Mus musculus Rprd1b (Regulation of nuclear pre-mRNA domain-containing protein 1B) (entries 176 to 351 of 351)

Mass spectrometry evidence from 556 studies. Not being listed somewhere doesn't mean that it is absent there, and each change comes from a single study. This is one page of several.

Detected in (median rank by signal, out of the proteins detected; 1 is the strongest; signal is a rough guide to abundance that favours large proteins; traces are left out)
- preosteoclasts [no. 2200 of 5600 (1 study)]
- midbrain [no. 2100 of 5100 (1 study)]
- B16-F10 cells [no. 2600 of 7400 (1 study)]
- renal proximal tubule cells [no. 1400 of 2000 (1 study)]
- cortical cultures (Mus musculus with Human alphaherpesvirus 1) [no. 2000 of 4100 (1 study)]
- ear dermis [no. 1400 of 2000 (1 study)]
- diaphragm [no. 2400 of 6100 (1 study)]
- 3T3-L1 adipocytes [no. 1700 of 3000 (1 study)]
- dentate gyrus [no. 2200 of 4700 (1 study)]
- podocytes [no. 2300 of 5500 (2 studies, 2200 to 2500)]
- embryo head [no. 2700 of 7400 (1 study)]
- bone marrow-derived dendritic cells [no. 1700 of 2900 (2 studies, 1500 to 1900)]
- spermatogonia [no. 2500 of 5900 (2 studies, 2200 to 2700)]
- colon [no. 2000 of 3900 (7 studies, 1700 to 3100)]
- mesangial cells [no. 1900 of 3500 (1 study)]
- pericytes [no. 2300 of 5000 (1 study)]
- cortex [no. 2700 of 6700 (1 study)]
- cardiomyocytes [no. 2500 of 5800 (2 studies, 1800 to 3200)]
- blood basophils [no. 2000 of 3700 (1 study)]
- MEF cells [no. 2300 of 5100 (1 study)]
- GT1-7 cells [no. 2000 of 3700 (1 study)]
- AML12 cells [no. 2100 of 4100 (3 studies, 2000 to 2500)]
- hepatocytes [no. 2400 of 5300 (4 studies, 2100 to 4100)]
- sublingual gland [no. 2100 of 3900 (1 study)]
- epididymal white adipose tissue [no. 2500 of 5500 (4 studies, 1100 to 3000)]
- gonadal white adipocytes [no. 2900 of 7600 (1 study)]
- lens [no. 1900 of 3200 (1 study)]
- kidney [no. 2600 of 5700 (19 studies, middle half 2100 to 3000)]
- liver [no. 2500 of 5300 (63 studies, middle half 2100 to 2900)]
- dorsal root ganglion [no. 3200 of 8800 (2 studies, 2700 to 3700)]
- alveolar macrophages [no. 2200 of 4000 (1 study)]
- aorta [no. 2300 of 4400 (3 studies, 2000 to 3400)]
- primary hepatocytes [no. 2400 of 4900 (2 studies, 1800 to 3000)]
- left atrium [no. 2500 of 5300 (2 studies, 2300 to 2700)]
- C2C12 cells [no. 2700 of 6100 (2 studies, 2100 to 3300)]
- small intestine epithelium [no. 2300 of 4200 (2 studies)]
- spinal cord neural stem cells [no. 2500 of 5400 (1 study)]
- visceral adipose tissue [no. 2800 of 6300 (2 studies, 1900 to 3700)]
- CGR8 cells [no. 2700 of 6000 (1 study)]
- liver-recruited macrophages [no. 2400 of 4600 (1 study)]
- Y1 cells [no. 2000 of 3400 (1 study)]
- right atrium [no. 2600 of 5500 (2 studies, 2400 to 2800)]
- muscle [no. 2100 of 3500 (1 study)]
- colon (Mus musculus with Citrobacter rodentium) [no. 2400 of 4700 (1 study)]
- Hoxb8-derived macrophages [no. 2300 of 4300 (1 study)]
- synovial fluid cells [no. 2000 of 3100 (1 study)]
- ileum [no. 2800 of 6100 (1 study)]
- small intestine [no. 2800 of 6000 (2 studies, 2400 to 3300)]
- sciatic nerve [no. 3000 of 6400 (5 studies, 1900 to 3700)]
- NCU10K cells [no. 2200 of 3600 (1 study)]
- induced regulatory T cells [no. 2300 of 3800 (1 study)]
- cortical neurons [no. 2800 of 5800 (6 studies, 1700 to 3300)]
- testis [no. 3200 of 7200 (5 studies, 2800 to 3700)]
- heart [no. 2600 of 4800 (12 studies, middle half 2400 to 3100)]
- soleus muscle [no. 2500 of 4500 (2 studies, 2400 to 2700)]
- distal colon [no. 2900 of 6000 (1 study)]
- proximal colon [no. 3000 of 5900 (1 study)]
- submandibular gland [no. 2400 of 3900 (1 study)]
- brown adipose tissue [no. 3000 of 6000 (4 studies, 2600 to 3700)]
- hippocampal neurons [no. 3400 of 7300 (2 studies, 3200 to 3500)]
- brain [no. 3100 of 6100 (21 studies, middle half 2700 to 3700)]
- kidney tubules [no. 3100 of 6100 (2 studies)]
- thoracic aorta [no. 3500 of 7900 (1 study)]
- subcutaneous adipose tissue [no. 3100 of 6200 (2 studies, 2500 to 3700)]
- mini-oocytes [no. 3100 of 6000 (1 study)]
- gastric epithelial cells [no. 2700 of 4400 (1 study)]
- left ventricle [no. 2800 of 4900 (4 studies, 2600 to 3300)]
- calvarial osteoblasts [no. 2800 of 4800 (1 study)]
- quadriceps muscle [no. 2800 of 4700 (2 studies, 2400 to 3200)]
- tenocytes [no. 3200 of 6200 (1 study)]
- right ventricle [no. 2900 of 4900 (3 studies, 2600 to 3300)]
- hippocampus [no. 3400 of 6700 (11 studies, middle half 2700 to 3800)]
- hypothalamus [no. 3400 of 6700 (4 studies, 2800 to 3800)]
- cerebral cortex [no. 3400 of 6700 (8 studies, middle half 3000 to 4100)]
- IMG microglial cells [no. 3700 of 7700 (2 studies, 3500 to 3900)]
- pancreatic cancer organoids [no. 3000 of 5100 (1 study)]
- hippocampal CA pyramidal cell layer [no. 2600 of 3800 (1 study)]
- reprogrammed hepatocytes [no. 2700 of 3800 (1 study)]
- lineage-negative bone marrow cells [no. 2800 of 4000 (1 study)]
- heart left ventricle [no. 3100 of 4700 (2 studies, 2700 to 3400)]
- subcutaneous white adipose tissue [no. 3600 of 6100 (3 studies, 2400 to 3700)]
- striatum [no. 3800 of 6500 (5 studies, 2400 to 4200)]
- nucleus accumbens [no. 3400 of 5400 (1 study)]
- gonadal adipose tissue [no. 3800 of 6400 (1 study)]
- late 2-cell embryo [no. 3500 of 5200 (2 studies)]
- cancer-associated fibroblasts [no. 3600 of 5500 (1 study)]
- kidney glomerulus [no. 4700 of 8800 (1 study)]
- prefrontal cortex [no. 4300 of 6400 (1 study)]
- adipose tissue [no. 4400 of 6500 (1 study)]
- thalamus [no. 5500 of 8800 (1 study)]

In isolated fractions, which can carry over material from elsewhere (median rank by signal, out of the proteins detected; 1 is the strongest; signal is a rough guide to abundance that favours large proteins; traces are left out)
- liver, nucleus [no. 230 of 2800 (1 study)]
- RAW264.7 cells, phagosomes [no. 240 of 2800 (1 study)]
- brain, nucleus [no. 410 of 3100 (1 study)]
- embryonic stem cells, nucleus [no. 750 of 4900 (2 studies, 590 to 910)]
- pluripotent stem cells, chromatin [no. 870 of 5600 (1 study)]
- brain, pericentric heterochromatin [no. 620 of 2800 (1 study)]
- early differentiated embryonic stem cells, chromatin [no. 760 of 4200 (1 study)]
- kidney, nuclear extract [no. 1200 of 7200 (1 study)]
- bone marrow neutrophils, neutrophil extracellular traps [no. 1000 of 4600 (1 study)]
- brain microvessels, microvascular fragments [no. 1400 of 9100 (1 study)]
- epiblast stem cells, chromatin [no. 1000 of 4000 (1 study)]
- MH-S cells, extracellular vesicles [no. 1000 of 4300 (1 study)]
- embryonic stem cells, chromatin [no. 940 of 3500 (5 studies, 520 to 1700)]
- lung, nuclear extract [no. 1400 of 7400 (1 study)]
- bone marrow, membranes [no. 1500 of 8500 (1 study)]
- C2C12 cells, nucleus [no. 1200 of 5800 (1 study)]
- bone marrow neutrophils, neutrophil extracellular traps (Mus musculus with SFTS virus) [no. 1100 of 4200 (1 study)]
- liver, nuclear extract [no. 1500 of 6500 (1 study)]
- bone marrow, cytoplasm [no. 1600 of 7300 (1 study)]
- pancreas, soluble fraction [no. 1200 of 4000 (1 study)]
- small intestinal epithelial cells, cytosol [no. 1300 of 4900 (1 study)]
- small intestinal epithelial cells, membranes [no. 1800 of 6400 (1 study)]
- gonadal white adipocytes, culture medium [no. 1900 of 6900 (1 study)]

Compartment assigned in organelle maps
- nucleus, non-chromatin [E14TG2a cells]
- nucleus [liver]

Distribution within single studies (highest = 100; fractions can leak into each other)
- left atrium 100, right atrium 89, right ventricle 51, left ventricle 46
- thymus 100, spleen 99, lung 2
- blastocyst 100, morula 53, 8-cell embryo 44, 4-cell embryo 24, down to MII oocytes 7
- liver nucleus 100, brain nucleus 55, brain pericentric heterochromatin 22, liver pericentric heterochromatin 15
- microglia 100, BV-2 cells 42, cultured microglia 19
- cerebellum 100, cerebral cortex 51, hippocampus 46
- large intestine 100, bone marrow 92, spleen 81, liver 71, down to skeletal muscle 37
- paw skin 100, dorsal root ganglion 17, sciatic nerve 16, dorsal spinal cord 11
- fractions of neural stem cells: nucleus 100, whole 55, cytosol 50
- cerebellum 100, olfactory bulb 48, septum 39, tectum 38, down to hippocampus 30
- fractions of 4T1 cells: large extracellular vesicles 100, 2800 g pellet 75, small extracellular vesicles 40, blebbisomes 34, down to motile vesicles 28

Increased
- 8-cell embryo vs 4-cell embryo, in mouse oocytes and preimplantation embryos: 1.8x (n=3)
- Beng50 vs untreated, wild-type cells, in cultured mouse cells with wild-type ZNG1: 1.8x (n=4)
- unilateral ureteral obstruction vs sham operation, in kidney of adult mice: 7.1x (n=5)
- 4F mini-oocytes (day 21) vs in vivo fully grown oocytes, in oocyte-like cells (mini-oocytes) induced in culture from mouse embryonic stem cells vs fully grown oocytes collected from ovaries of mice: 2.1x (n=3)
- 8F mini-oocytes (day 21) vs in vivo fully grown oocytes, in oocyte-like cells (mini-oocytes) induced in culture from mouse embryonic stem cells vs fully grown oocytes collected from ovaries of mice: 3.5x (n=3)
- early diplotene vs late pachytene spermatocytes, in sorted male germ cells from mouse testis: 1.5x (n=3)

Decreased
- LPS + IL-4 stimulation vs naive, in primary B cells from mouse lymph nodes, activated in culture: 2.3x (n=3)
- activated vs naive, in primary B cells from mouse lymph nodes: 2.2x (n=3)
- LPS and IL-4 (24 h) vs naive, in CD19+ B cells sorted from lymph nodes of adult C57BL/6 mice: 2.1x (n=3)
- anti-CD40 (40 h) vs naive, in B cells purified from lymph nodes of adult C57BL/6 mice: 1.7x (n=3)
- anti-CD40 + IL-4 (40 h) vs naive, in B cells purified from lymph nodes of adult C57BL/6 mice: 3.4x (n=3)
- anti-IgM (40 h) vs naive, in B cells purified from lymph nodes of adult C57BL/6 mice: 2.7x (n=3)
- anti-IgM + anti-CD40 (40 h) vs naive, in B cells purified from lymph nodes of adult C57BL/6 mice: 3.1x (n=3); this study has 2 more such comparisons
- Compound 27 Elovl1 inhibitor (7 days) vs vehicle, in membrane fraction of bone marrow cells from INR leukemic mice co-cultured with bone marrow endothelial cells: 2.1x (n=3)
- sorafenib vs DMSO, in C2C12 mouse myotubes: 2.2x (n=3)
- CD3/CD28 stimulation for 48 h vs not stimulated, Foxk1 knockout, in CD8+ T cells from wild-type mice: 2.4x (n=4)
- day 3 vs day 0 of reprogramming, CYLD-deficient, in mouse embryonic fibroblasts and early iPSC colonies during reprogramming with Yamanaka factors: 1.5x (n=3)
- 4 weeks vs 1 week of age, in kidney of C57BL/6J mice: 1.5x (n=10)
- postnatal day 1 vs embryonic day 15.5, wild type, in whole lenses of postnatal day 1 C57BL/6J mice vs whole lenses of embryonic day 15.5 C57BL/6J mice: 1.5x (n=3)
- 24 h activation with anti-CD3/CD28 vs resting, young mice, in naive CD4+ T cells purified from spleens of mice: 1.8x (n=3)
- valinomycin with oleic acid vs valinomycin alone, in mouse NIH-3T3 fibroblasts: 2.3x (n=3)
- beta-cell Vps41 knockout vs floxed control, in pancreatic islets of female mice: 2.1x (n=3)
- beta-cell Atg7 knockout vs littermate control, in islets of Langerhans from young adult mice: 1.4x (n=3)
- round spermatids vs late diplotene spermatocytes, in sorted male germ cells from mouse testis: 1.5x (n=3)
- activated (CD11a-positive) vs control (CD11a-negative) CD4+ T cells, in wild-type mice, in flow-sorted splenic CD4+ T cells from Plasmodium chabaudi-infected mice at day 6 of infection: 2x (n=3)
- activated (CD11a-positive) vs control (CD11a-negative) CD4+ T cells, in P2rx7 knockout mice, in flow-sorted splenic CD4+ T cells from Plasmodium chabaudi-infected mice at day 6 of infection: 1.8x (n=3)
- high-fat diet in low responders vs control diet, in subcutaneous white adipose tissue of adult male C57BL/6 mice: 2.7x (n=5)
- cold (5 °C) vs thermoneutral (30 °C), 3 weeks, in subcutaneous white adipose tissue of male C57BL/6J mice: 1.6x (n=5)

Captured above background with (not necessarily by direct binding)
- HA-IKZF1 wild-type pull-down vs control cells pull-down, in anti-HA pull-downs from mouse B3 pre-B cells: 19x (n=3)
- EdU pulse-chase (2 h) vs DMSO control with 2 h chase, in streptavidin pull-downs of EdU-labelled DNA-bound proteins from murine polyomavirus-infected C57 mouse embryonic fibroblasts: 8.2x (n=5)
- Flag-SUZ12-L pull-down vs untagged Suz12 knockout, in anti-FLAG pull-downs from nuclear extracts of mouse embryonic stem cells: quantified only in SUZ12-L rescue (n=3)
- pSer2-RNAPII pull-down vs IgG control, in anti-pSer2-RNAPII immunoprecipitates from mouse embryonic fibroblasts vs anti-IgG control immunoprecipitates from mouse embryonic fibroblasts: quantified only in pSer2-RNAPII IP (n=3)

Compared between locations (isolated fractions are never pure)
- MoVes vs large EVs, in extracellular vesicles from mouse 4T1 breast cancer cells: 4.1x lower (n=3)
- isolated brain endothelial cells vs full brain tissue, in Mus musculus: 5.9x higher (n=4)
- cerebellum vs frontal cortex, in Mus musculus: 3.2x higher (n=8)
- dentate gyrus granule cells vs CA pyramidal cells, in Mus musculus: 3.7x higher (n=2)
- left atrium vs left ventricle, in heart tissue of mice: 2x higher (n=3)
- pericentric heterochromatin vs whole nuclei, liver, in Mus musculus liver: 5.9x lower (n=3)
- nucleus vs whole cell input, in mouse neural stem cells: 1.8x higher (n=4)
- nucleus vs cytosol, in mouse neural stem cells: 2x higher (n=4)
- outer nuclear layer vs photoreceptor segments, in control mice, in Mus musculus: 6.1x higher (n=6)
- right atrium vs right ventricle, in heart tissue of mice: 1.7x higher (n=3)
- TIS vs parental cell lysate, in Mus musculus T-cell blasts: 2.9x lower (n=3)
- exosomes vs parental cell lysate, in Mus musculus T-cell blasts: 3.2x lower (n=3)
- TIS vs parental cell lysate, in Mus musculus T-cell blasts: 6.1x lower (n=3)

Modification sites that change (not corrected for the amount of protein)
- S134 phosphorylation (Q9CSU0): EPO vs untreated, wild-type JAK2, in mouse Ba/F3 pro-B cells expressing JAK2: 2.2x higher (n=4)
- S134 phosphorylation (Q9CSU0): ruxolitinib and EPO vs EPO alone, wild-type JAK2, in mouse Ba/F3 pro-B cells expressing JAK2: 2x lower (n=4)
- S164 phosphorylation (Q9CSU0): MEK inhibitor vs DMSO, in mouse Ba/F3 pro-B cells expressing JAK2 V617F: 3x lower (n=4)
- S164 phosphorylation (Q9CSU0): TrkC D240A;D242A knock-in vs wild type, in cortex of 4-6 week-old mice: 1.4x lower (n=4)
- S166 phosphorylation (Q9CSU0): Ybx1 shRNA knockdown vs non-targeting shRNA, in mouse Ba/F3 pro-B cells expressing JAK2 V617F: 3x lower (n=4)